## Staphylococcus aureus Putative peptidyl-prolyl cis-trans isomerase (SAUSA300_0857)

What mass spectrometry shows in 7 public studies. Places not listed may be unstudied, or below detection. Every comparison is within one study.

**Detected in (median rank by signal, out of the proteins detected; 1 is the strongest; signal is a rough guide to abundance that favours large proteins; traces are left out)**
  cultured cells | rank 250 of 1400 (7 studies, 140 to 440)

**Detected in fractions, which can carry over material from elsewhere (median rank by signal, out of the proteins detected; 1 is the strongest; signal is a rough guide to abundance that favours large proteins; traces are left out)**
  cultured cells, culture medium | rank 190 of 1400 (1 study)

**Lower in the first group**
  growth on bovine serum vs growth on BHI [Staphylococcus aureus JE2 (MRSA) cultures grown on agar]: 2.9x (n=5)
  growth in milk vs growth on BHI [Staphylococcus aureus JE2 (MRSA) cultures grown on agar]: 8.5x (n=5)
  growth in milk vs growth on bovine serum [Staphylococcus aureus JE2 (MRSA) cultures grown on agar]: 2.7x (n=5)